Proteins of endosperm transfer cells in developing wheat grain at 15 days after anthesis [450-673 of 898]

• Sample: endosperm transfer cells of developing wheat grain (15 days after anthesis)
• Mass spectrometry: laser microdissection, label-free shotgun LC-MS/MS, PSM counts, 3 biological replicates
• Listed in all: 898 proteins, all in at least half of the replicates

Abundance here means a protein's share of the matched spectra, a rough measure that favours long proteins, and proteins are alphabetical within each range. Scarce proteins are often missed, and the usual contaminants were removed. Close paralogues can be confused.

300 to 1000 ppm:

| gene or accession | name |
| --- | --- |
| A0A096UQR1 | Uncharacterized protein |
| A0A0C4B6Q8 | Uncharacterized protein |
| A0A1D5RQE5 | Uncharacterized protein |
| A0A1D5RQM3 | Uncharacterized protein |
| A0A1D5RQU8 | DNA helicase |
| A0A1D5RUP4 | Uncharacterized protein |
| A0A1D5RXL0 | Uncharacterized protein |
| A0A1D5RY73 | Malate dehydrogenase |
| A0A1D5S042 | Uncharacterized protein |
| A0A1D5S0J2 | Uncharacterized protein |
| A0A1D5S0J4 | Endoglucanase |
| A0A1D5SCE1 | Uncharacterized protein |
| A0A1D5SI36 | Proteasome subunit beta type |
| A0A1D5SLH1 | Uncharacterized protein |
| A0A1D5SX97 | Uncharacterized protein |
| A0A1D5SY09 | Uncharacterized protein |
| A0A1D5SYE1 | Uncharacterized protein |
| A0A1D5SZ58 | Uncharacterized protein |
| A0A1D5SZS1 | Uncharacterized protein |
| A0A1D5T0L5 | Uncharacterized protein |
| A0A1D5T409 | Uncharacterized protein |
| A0A1D5TKT7 | Uncharacterized protein |
| A0A1D5TLB5 | Pyruvate kinase |
| A0A1D5TLD8 | Uncharacterized protein |
| A0A1D5TS16 | Uncharacterized protein |
| A0A1D5TYS4 | Uncharacterized protein |
| A0A1D5TZ17 | Uncharacterized protein |
| A0A1D5U5J4 | Uncharacterized protein |
| A0A1D5U5Q6 | Uncharacterized protein |
| A0A1D5UAY5 | Uncharacterized protein |
| A0A1D5UBN5 | UMP-CMP kinase |
| A0A1D5UGI3 | Uncharacterized protein |
| A0A1D5UH15 | Uncharacterized protein |
| A0A1D5UHB4 | Uncharacterized protein |
| A0A1D5UHY5 | Uncharacterized protein |
| A0A1D5UN76 | Uncharacterized protein |
| A0A1D5UW17 | Zeta-carotene desaturase |
| A0A1D5V294 | Uncharacterized protein |
| A0A1D5V3F2 | Uncharacterized protein |
| A0A1D5V3H4 | Uncharacterized protein |
| A0A1D5V4H4 | Uncharacterized protein |
| A0A1D5V5W5 | Uncharacterized protein |
| A0A1D5V7R4 | Phosphotransferase |
| A0A1D5V885 | Uncharacterized protein |
| A0A1D5VCB5 | Uncharacterized protein |
| A0A1D5VDE9 | Uncharacterized protein |
| A0A1D5VDQ8 | Uncharacterized protein |
| A0A1D5VF80 | Uncharacterized protein |
| A0A1D5VHJ6 | Uncharacterized protein |
| A0A1D5VJV5 | Uncharacterized protein |
| A0A1D5VLZ5 | Uncharacterized protein |
| A0A1D5W0W7 | Uncharacterized protein |
| A0A1D5W5M2 | Uncharacterized protein |
| A0A1D5W7D7 | Uncharacterized protein |
| A0A1D5W7E9 | Phosphotransferase |
| A0A1D5W9W3 | Pyruvate kinase |
| A0A1D5WE86 | Uncharacterized protein |
| A0A1D5WF55 | Uncharacterized protein |
| A0A1D5WFD3 | Uncharacterized protein |
| A0A1D5WJP9 | Uncharacterized protein |
| A0A1D5WK90 | Uncharacterized protein |
| A0A1D5WKN0 | Uncharacterized protein |
| A0A1D5WMC6 | Phosphotransferase |
| A0A1D5WN94 | Beta-adaptin-like protein |
| A0A1D5WPC4 | Uncharacterized protein |
| A0A1D5WUL4 | Glycosyltransferase |
| A0A1D5WWH1 | Uncharacterized protein |
| A0A1D5WWI8 | Uncharacterized protein |
| A0A1D5WXJ2 | Uncharacterized protein |
| A0A1D5X245 | Uncharacterized protein |
| A0A1D5X7C5 | Protein disulfide-isomerase |
| A0A1D5X9J5 | Uncharacterized protein |
| A0A1D5XA55 | Uncharacterized protein |
| A0A1D5XB89 | Uncharacterized protein |
| A0A1D5XC38 | Uncharacterized protein |
| A0A1D5XC60 | Uncharacterized protein |
| A0A1D5XCS5 | Uncharacterized protein |
| A0A1D5XDM2 | Uncharacterized protein |
| A0A1D5XEW1 | Proteasome subunit alpha type |
| A0A1D5XG59 | Uncharacterized protein |
| A0A1D5XGM1 | Catalase |
| A0A1D5XGN9 | Uncharacterized protein |
| A0A1D5XL00 | Uncharacterized protein |
| A0A1D5XS10 | Uncharacterized protein |
| A0A1D5XS19 | UDP-glucose 6-dehydrogenase |
| A0A1D5XSM5 | Uncharacterized protein |
| A0A1D5XX02 | Uncharacterized protein |
| A0A1D5Y1Q7 | Uncharacterized protein |
| A0A1D5Y1Y5 | Uncharacterized protein |
| A0A1D5Y2N4 | Uncharacterized protein |
| A0A1D5Y368 | Uncharacterized protein |
| A0A1D5Y4R6 | Non-specific serine/threonine protein kinase |
| A0A1D5Y5R2 | Uncharacterized protein |
| A0A1D5Y818 | Uncharacterized protein |
| A0A1D5YAF5 | Adenylyl cyclase-associated protein |
| A0A1D5YAL8 | Uncharacterized protein |
| A0A1D5YFT5 | Uncharacterized protein |
| A0A1D5YGF5 | Uncharacterized protein |
| A0A1D5YGR1 | Uncharacterized protein |
| A0A1D5YI27 | Uncharacterized protein |
| A0A1D5YJ51 | Uncharacterized protein |
| A0A1D5YK20 | Uncharacterized protein |
| A0A1D5YM25 | Purple acid phosphatase |
| A0A1D5YMB8 | Uncharacterized protein |
| A0A1D5YRP7 | Citrate synthase |
| A0A1D5YTC3 | Uncharacterized protein |
| A0A1D5YV33 | Uncharacterized protein |
| A0A1D5YWR2 | Succinate dehydrogenase [ubiquinone] flavoprotein subunit, mitochondrial |
| A0A1D5YXC6 | Uncharacterized protein |
| A0A1D5YXH6 | Uncharacterized protein |
| A0A1D5YYQ5 | Uncharacterized protein |
| A0A1D5YZH3 | Citrate synthase |
| A0A1D5Z2H9 | Uncharacterized protein |
| A0A1D5Z461 | Uncharacterized protein |
| A0A1D5Z5Z9 | Uncharacterized protein |
| A0A1D5ZBL7 | Uncharacterized protein |
| A0A1D5ZNN3 | Uncharacterized protein |
| A0A1D5ZQF2 | Citrate synthase |
| A0A1D5ZW40 | Acyl-[acyl-carrier-protein] hydrolase |
| A0A1D5ZXA5 | Uncharacterized protein |
| A0A1D5ZZJ8 | Uncharacterized protein |
| A0A1D6A4N1 | Uncharacterized protein |
| A0A1D6A933 | Uncharacterized protein |
| A0A1D6AAQ2 | Elongation factor Tu |
| A0A1D6AB60 | Uncharacterized protein |
| A0A1D6AC93 | DNA helicase |
| A0A1D6AK13 | Uncharacterized protein |
| A0A1D6APV3 | Uncharacterized protein |
| A0A1D6AS38 | Uncharacterized protein |
| A0A1D6AU31 | Uncharacterized protein |
| A0A1D6AWA4 | Uncharacterized protein |
| A0A1D6B0B5 | Uncharacterized protein |
| A0A1D6B2C5 | Uncharacterized protein |
| A0A1D6B543 | Uncharacterized protein |
| A0A1D6B662 | Uncharacterized protein |
| A0A1D6B7D9 | Uncharacterized protein |
| A0A1D6BCS0 | Glycosyltransferase |
| A0A1D6BD27 | Uncharacterized protein |
| A0A1D6BHG3 | Transmembrane 9 superfamily member |
| A0A1D6BJE7 | Uncharacterized protein |
| A0A1D6BLG1 | Uncharacterized protein |
| A0A1D6BMK2 | Uncharacterized protein |
| A0A1D6BMX1 | Uncharacterized protein |
| A0A1D6BNV7 | Uncharacterized protein |
| A0A1D6BPM3 | Nicalin |
| A0A1D6BPU0 | Uncharacterized protein |
| A0A1D6BPU7 | Uncharacterized protein |
| A0A1D6BVB5 | 6-phosphogluconate dehydrogenase, decarboxylating |
| A0A1D6BY32 | Uncharacterized protein |
| A0A1D6BYN3 | Uncharacterized protein |
| A0A1D6CD86 | Uncharacterized protein |
| A0A1D6CIT0 | Aldose 1-epimerase |
| A0A1D6CJD7 | Uncharacterized protein |
| A0A1D6CJF6 | Acyl-coenzyme A oxidase |
| A0A1D6CK38 | Uncharacterized protein |
| A0A1D6CKL0 | Uncharacterized protein |
| A0A1D6CMM5 | Uncharacterized protein |
| A0A1D6CQK3 | Uncharacterized protein |
| A0A1D6CQP0 | Nicalin |
| A0A1D6CRL9 | Uncharacterized protein |
| A0A1D6CRV6 | Uncharacterized protein |
| A0A1D6CST6 | Phosphoglycerate kinase |
| A0A1D6CVX8 | Uncharacterized protein |
| A0A1D6CXJ6 | Uncharacterized protein |
| A0A1D6D2A0 | Uncharacterized protein |
| A0A1D6D2G0 | Uncharacterized protein |
| A0A1D6D350 | Uncharacterized protein |
| A0A1D6D3S8 | Uncharacterized protein |
| A0A1D6D6A1 | Uncharacterized protein |
| A0A1D6D8C7 | Uncharacterized protein |
| A0A1D6DBB9 | Uncharacterized protein |
| A0A1D6DE65 | Threonine dehydratase |
| A0A1D6DEM6 | Uncharacterized protein |
| A0A1D6DLV4 | Uncharacterized protein |
| A0A1D6RDS0 | Uncharacterized protein |
| A0A1D6RDT6 | Uncharacterized protein |
| A0A1D6RGH5 | Uncharacterized protein |
| A0A1D6RJV6 | Uncharacterized protein |
| A0A1D6RK75 | Uncharacterized protein |
| A0A1D6RMC5 | Uncharacterized protein |
| A0A1D6RSV2 | Uncharacterized protein |
| A0A1D6RWH3 | Uncharacterized protein |
| A0A1D6RXI3 | Uncharacterized protein |
| A0A1D6RXK4 | Uncharacterized protein |
| A0A1D6RYL4 | Uncharacterized protein |
| A0A1D6RZP0 | Uncharacterized protein |
| A0A1D6S129 | Uncharacterized protein |
| A0A1D6S9P2 | Annexin |
| A0A1D6SBS1 | Uncharacterized protein |
| A0A1D6SDU0 | Uncharacterized protein |
| Glo-3A | Globulin-3A |
| LOC123051706 | Cysteine proteinase inhibitor |
| LOC123052083 | 40S ribosomal protein SA |
| LOC123061720 | 60S ribosomal protein L18a |
| LOC123080685 | Pyrroline-5-carboxylate reductase |
| LOC123097498 | 40S ribosomal protein S21 |
| LOC123113033 | UTP--glucose-1-phosphate uridylyltransferase |
| LOC123180528 | 40S ribosomal protein S4 |
| LOC780601 | Vesicle-associated membrane protein-associated protein |
| P08489 | Glutenin, high molecular weight subunit PW212 |
| P12782 | Phosphoglycerate kinase, chloroplastic |
| Q9ST58 | Serpin-Z1C |
| rbcL | Ribulose bisphosphate carboxylase large chain |
| TRAES_3BF001100050CFD_c1 | Uncharacterized protein |
| TRAES_3BF013700070CFD_c1 | Uncharacterized protein |
| W4ZLK0 | Uncharacterized protein |
| W4ZTR7 | Proteasome subunit beta type |
| W4ZZ38 | Uncharacterized protein |
| W4ZZE8 | Uncharacterized protein |
| W4ZZP4 | Uncharacterized protein |
| W5A7U9 | Endoglucanase |
| W5ALT8 | Uncharacterized protein |
| W5B0R6 | Uncharacterized protein |
| W5B855 | Uncharacterized protein |
| W5BBN2 | Uncharacterized protein |
| W5DIU6 | Uncharacterized protein |
| W5DNX6 | Uncharacterized protein |
| W5DUX9 | Uncharacterized protein |
| W5DWX4 | Uncharacterized protein |
| W5EPZ1 | Uncharacterized protein |
| W5GAC6 | Annexin |
| W5H0U1 | Uncharacterized protein |
| W5H7C3 | Uncharacterized protein |
| W5H9H4 | Uncharacterized protein |